# BT_2317 – Fimbrillin family protein, Bacteroides thetaiotaomicron

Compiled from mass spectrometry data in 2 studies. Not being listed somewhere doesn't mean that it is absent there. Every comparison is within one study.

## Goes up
- glucose-6-phosphate dehydrogenase (BT1221) deletion vs wild type, in outer membrane vesicles from cultures of Bacteroides thetaiotaomicron VPI-5482: 2.4x (n=5)
- BT1221 (G6PDH) deletion vs wild type, in whole cells of Bacteroides thetaiotaomicron VPI-5482: 2.5x (n=6)
- rokA (glucokinase) deletion vs wild type, in whole cells of Bacteroides thetaiotaomicron VPI-5482: 2.5x (n=5)

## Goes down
- ppGpp0 in rokA deletion vs rokA deletion alone, in whole cells of Bacteroides thetaiotaomicron VPI-5482: 3.2x (n=5)